**Gallus gallus PHF3 PHD finger protein 3 [A0A1D5NXL6]**

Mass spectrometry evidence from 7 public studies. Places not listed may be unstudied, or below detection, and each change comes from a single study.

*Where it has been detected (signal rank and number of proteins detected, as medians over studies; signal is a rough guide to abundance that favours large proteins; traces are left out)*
DT40 cells  no. 1300 of 6100 (1 study)
bursa of Fabricius (Gallus gallus with Reticuloendotheliosis virus)  no. 1400 of 5600 (1 study)
midbrain  no. 1800 of 5800 (1 study)
chondrogenic micromass culture  no. 4000 of 5900 (1 study)

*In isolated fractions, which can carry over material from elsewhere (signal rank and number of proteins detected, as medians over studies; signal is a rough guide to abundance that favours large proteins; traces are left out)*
DT40 cells, chromatin  no. 800 of 4200 (1 study)

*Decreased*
day 15 vs day 1 of chondrogenic culture, in chondrogenic micromass cultures from chicken embryonic limb bud chondroprogenitor cells: 2.5x (n=3)
day 6 vs day 1 of chondrogenic culture, in chondrogenic micromass cultures from chicken embryonic limb bud chondroprogenitor cells: 1.7x (n=3)

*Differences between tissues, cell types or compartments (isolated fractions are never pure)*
migrasomes (collagen) vs cell body, in Gallus gallus embryo cells: 2x lower (n=3)
migrasomes (trypsin) vs cell body, in Gallus gallus embryo cells: 2x lower (n=2)

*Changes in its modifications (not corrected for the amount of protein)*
S1676 phosphorylation (A0A1D5NXL6): diapause (cold storage at 16 °C for about a week) vs fresh, in chicken embryos (blastoderm): 1.5x lower (n=3)
S1676 phosphorylation (A0A1D5NXL6): 4 h incubation at 37.8 °C vs diapause, in chicken embryos (blastoderm): 1.8x higher (n=3)